# Tc00.1047053507663.30 (Coiled-coil domain-containing protein) in Trypanosoma cruzi

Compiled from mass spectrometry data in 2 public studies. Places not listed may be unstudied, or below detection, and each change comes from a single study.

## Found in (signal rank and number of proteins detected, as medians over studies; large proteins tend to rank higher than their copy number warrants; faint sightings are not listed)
- cultured cells — #900 of 1900 (1 study)
- epimastigotes — #1800 of 7500 (1 study)
- cultured cells — #1100 of 1900 (1 study)